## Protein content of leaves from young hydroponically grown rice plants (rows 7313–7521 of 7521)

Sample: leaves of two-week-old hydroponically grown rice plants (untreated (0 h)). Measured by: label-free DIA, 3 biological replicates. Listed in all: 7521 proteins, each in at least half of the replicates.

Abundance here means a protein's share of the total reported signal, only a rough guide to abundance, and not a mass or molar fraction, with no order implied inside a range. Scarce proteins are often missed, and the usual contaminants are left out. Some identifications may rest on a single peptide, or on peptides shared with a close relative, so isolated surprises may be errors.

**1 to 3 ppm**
Symbol	Protein name
ACO1	1-aminocyclopropane-1-carboxylate oxidase 1
AGO1C	Protein argonaute 1C
B1011A07.12-1	Pectinesterase
CML8	Probable calcium-binding protein CML8
DGAT1-1	Diacylglycerol O-acyltransferase 1-1
DJA6	Chaperone protein dnaJ A6
DRB4	Double-stranded RNA-binding protein 4
KIN14I	Kinesin-like protein KIN-14I
LOC_Os03g22560	Expressed protein
LOC_Os12g34500	Expressed protein
matK	Maturase K
MIF2/MIF1	Mini zinc finger protein 2
NAC002	NAC domain-containing protein 2
NFYC6	Nuclear transcription factor Y subunit C-6
ORRM1	Organelle RRM domain-containing protein 1, chloroplastic
Os01g0100500	Os01g0100500 protein
Os01g0154300	Os01g0154300 protein
Os01g0668300	Os01g0668300 protein
Os01g0746200	Nuclear pore complex protein Nup85
Os01g0780400	Katanin p80 WD40 repeat-containing subunit B1 homolog
Os01g0805700	Os01g0805700 protein
Os02g0550900	Protein FAR1-RELATED SEQUENCE
Os02g0583700	Os02g0583700 protein
Os02g0639000	protein-serine/threonine phosphatase
Os02g0648300	Os02g0648300 protein
Os02g0702500	Os02g0702500 protein
Os02g0787100	Os02g0787100 protein
Os02g0824300	AT-hook motif nuclear-localized protein
Os03g0103300	Os03g0103300 protein
Os03g0169900	Os03g0169900 protein
Os03g0201200	Os03g0201200 protein
Os03g0625900	U3 snoRNP-associated protein-like YAOH
Os03g0698900	Acyl-CoA independent ceramide synthase
Os03g0708900	Os03g0708900 protein
Os03g0792500	Os03g0792500 protein
Os04g0295000	Os04g0295000 protein
Os04g0510400	DEAD-box ATP-dependent RNA helicase 13
Os04g0569900	OSJNBa0088I22.17 protein
Os04g0577500	OSJNBa0020J04.13 protein
Os04g0629100	Os04g0629100 protein
Os05g0354300	Os05g0354300 protein
Os05g0502800	H/ACA ribonucleoprotein complex non-core subunit NAF1
Os05g0571400	Os05g0571400 protein
Os06g0126500	Os06g0126500 protein
Os06g0163300	Os06g0163300 protein
Os06g0204400	Os06g0204400 protein
Os06g0275700	RING-type E3 ubiquitin transferase
Os06g0526600	DEAD-box ATP-dependent RNA helicase 31
Os06g0554300	Dentin sialophosphoprotein-like
Os06g0643000	Os06g0643000 protein
Os06g0693500	Os06g0693500 protein
Os07g0185432	Os07g0185432 protein
Os07g0566200	Probable protein phosphatase 2C 64
Os07g0605800	Sulfotransferase
Os08g0100700	Os08g0100700 protein
Os08g0135100	Os08g0135100 protein
Os08g0413000	Os08g0413000 protein
Os08g0497900	Os08g0497900 protein
Os09g0416800	poly(A)-specific ribonuclease
Os09g0553800	Os09g0553800 protein
Os09g0565500	Os09g0565500 protein
Os09g0567800	Os09g0567800 protein
Os10g0393800	Lipase
Os11g0197600	B3 domain-containing protein Os11g0197600
Os11g0505300	Sulfotransferase
Os12g0225100	Os12g0225100 protein
Os12g0477600	Os12g0477600 protein
Os12g0560600	Os12g0560600 protein
Os12g0641500	Os12g0641500 protein
OSJNBa0022O02.32-1	Uncharacterized protein
OSJNBa0075A22.16	DNA-binding protein
OsJ_04258	Uncharacterized protein
OsJ_04455	SMC hinge domain-containing protein
OsJ_05853	Uncharacterized protein
OsJ_05858	Protein kinase domain-containing protein
OsJ_07147	Chloride channel protein
OsJ_08056	V-type proton ATPase subunit G
OsJ_08651	Protein kinase domain-containing protein
OsJ_09772	Cyclin-like domain-containing protein
OsJ_09911	Sugar phosphate transporter domain-containing protein
OsJ_10445	Uncharacterized protein
OsJ_10550	UspA domain-containing protein
OsJ_10624	Hexosyltransferase
OsJ_11253	ACT domain-containing protein ACR
OsJ_11848	DIRP domain-containing protein
OsJ_12147	Calcineurin-binding protein cabin-1
OsJ_12959	rRNA-processing protein EFG1
OsJ_16771	Uncharacterized protein
OsJ_17397	Homeobox domain-containing protein
OsJ_17760	Profilin
OsJ_21769	Transcriptional elongation regulator MINIYO
OsJ_23898	Uncharacterized protein
OsJ_25811	Beta-carotene isomerase D27-like C-terminal domain-containing protein
OsJ_26209	Uncharacterized protein
OsJ_28190	Uncharacterized protein
OsJ_29906	Uncharacterized protein
OsJ_32288	Uncharacterized protein
OsJ_34479	Hflx-type G domain-containing protein
OsJ_34625	Uncharacterized protein
P0036F10.28-1	Os06g0147200 protein
P0406F06.29	DUF834 domain-containing protein
P0686C03.141	Os08g0516600 protein
P58B	DnaJ protein P58IPK homolog B
PAO6/PAO7	Polyamine oxidase 6
PARP1	Poly [ADP-ribose] polymerase 1
PHT4;1	Probable anion transporter 1, chloroplastic
PP2C30	Probable protein phosphatase 2C 30
PRX112	Peroxidase 2
TPK1	Thiamine pyrophosphokinase 1

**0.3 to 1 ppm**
Gene	Name
ARD4	Acireductone dioxygenase 4
ATG5	Autophagy protein 5
BC1	COBRA-like protein 5
BGLU19	Beta-glucosidase 19
CAMK1	Calcium/calmodulin-dependent serine/threonine-protein kinase 1
CLA1	1-deoxy-D-xylulose-5-phosphate synthase 1, chloroplastic
EX1	Protein EXECUTER 1, chloroplastic
LOC_Os10g30000	Transposon protein, putative, CACTA, En/Spm sub-class
MRL7L	Thioredoxin-like fold domain-containing protein MRL7L homolog, chloroplastic
MT4A	Metallothionein-like protein 4A
OJ1012B02.12	Os03g0265300 protein
OJ1111_B11.15	Receptor kinase
OJ1791_B03.42-1	Global transcription factor group E
Os01g0104600	Os01g0104600 protein
Os01g0144600	Os01g0144600 protein
Os01g0192000	Zinc finger CCCH domain-containing protein 2
Os01g0327600	Os01g0327600 protein
Os01g0654400	Os01g0654400 protein
Os01g0836400	Os01g0836400 protein
Os01g0886600	Os01g0886600 protein
Os01g0946500	Os01g0946500 protein
Os01g0954100	Os01g0954100 protein
Os01g0966200	Os01g0966200 protein
Os02g0118200	Os02g0118200 protein
Os02g0202300	Os02g0202300 protein
Os02g0219400	GPI-anchor transamidase
Os02g0489550	Os02g0489550 protein
Os02g0689800	Os02g0689800 protein
Os02g0780700	Lipase class 3 protein-like
Os03g0102200	DNA-directed RNA polymerase subunit
Os03g0219800	Os03g0219800 protein
Os03g0589100	Os03g0589100 protein
Os03g0826400	Zinc finger CCCH domain-containing protein 25
Os04g0346800	dCTP pyrophosphatase 1
Os05g0101400	Os05g0101400 protein
Os05g0275700	RING-type E3 ubiquitin transferase (cysteine targeting)
Os05g0461600	Os05g0461600 protein
Os05g0496000	Os05g0496000 protein
Os05g0551900	Os05g0551900 protein
Os06g0137300	Os06g0137300 protein
Os06g0498500	Noc3p
Os06g0698600	Exocyst subunit Exo70 family protein
Os07g0192000	AAA-type ATPase-like
Os07g0523300	Os07g0523300 protein
Os08g0106501	Os08g0106501 protein
Os08g0386700	Hexosyltransferase
Os09g0281900	Mediator of RNA polymerase II transcription subunit 14
Os09g0425500	Os09g0425500 protein
Os09g0530900	Os09g0530900 protein
Os11g0516100	Os11g0516100 protein
Os12g0112250	Os12g0112250 protein
OSJNBa0010I09.3	Transposase
OSJNBa0024A05.7	Putative DNA repairing protein
OSJNBa0082N11.29	Uncharacterized protein
OSJNBa0091P11.33	Embryo-specific protein
OsJ_01549	Peroxidase
OsJ_03769	Uncharacterized protein
OsJ_04396	Uncharacterized protein
OsJ_07336	non-specific serine/threonine protein kinase
OsJ_08650	Ribosome control protein 1 domain-containing protein
OsJ_09704	Uncharacterized protein
OsJ_10739	PRC-barrel domain-containing protein
OsJ_16797	Leucine-rich repeat-containing N-terminal plant-type domain-containing protein
OsJ_21584	RING-type domain-containing protein
OsJ_22799	NB-ARC domain-containing protein
OsJ_22823	FCP1 homology domain-containing protein
OsJ_25165	Cytochrome c oxidase subunit 6b-1
OsJ_28361	Uncharacterized protein
OsJ_28625	Uncharacterized protein
OsJ_33334	Uncharacterized protein
OsJ_34896	RNA binding (RRM/RBD/RNP motifs) family protein
OsJ_35304	Homeobox domain-containing protein
OsJ_37029	non-specific serine/threonine protein kinase
P0020C11.29-1	Pentatricopeptide (PPR) repeat-containing protein
P0640E12.105	Peptidyl-prolyl cis-trans isomerase
P0663E10.38-1	Os01g0635400 protein
P0705A05.123	CTV.22
RRP46	Exosome complex exonuclease RRP46 homolog
SLR1	DELLA protein SLR1
XOAT6	Xylan O-acetyltransferase 6

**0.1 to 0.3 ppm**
Gene name	Description
Os02g0582600	Os02g0582600 protein
Os06g0285920	Os06g0285920 protein
Os10g0456600	Os10g0456600 protein
Os11g0644800	Os11g0644800 protein
Os12g0561200	Os12g0561200 protein
OsJ_06858	Uncharacterized protein
OsJ_07096	Protein ECERIFERUM 7
PCL1	Transcription factor PCL1

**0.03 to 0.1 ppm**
Symbol	Protein
HSFA2E	Heat stress transcription factor A-2e
Os04g0524400	Os04g0524400 protein
OsJ_36612	Transcription initiation factor TFIID subunit 8

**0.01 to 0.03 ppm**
Gene name	Protein name
Os07g0123900	Os07g0123900 protein

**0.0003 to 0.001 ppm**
Gene	Description
B1033B05.10	Adenylyl cyclase-like

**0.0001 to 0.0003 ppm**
Gene	Protein
LOC_Os12g39730	Aminotransferase-like plant mobile domain-containing protein
OJ1365_D05.17	Uncharacterized protein
Os01g0769000	Os01g0769000 protein
Os04g0446000	OSJNBa0027P08.17 protein
Os04g0611400	Os04g0611400 protein
Os06g0556000	Amino acid transporter
RAC4	Rac-like GTP-binding protein 4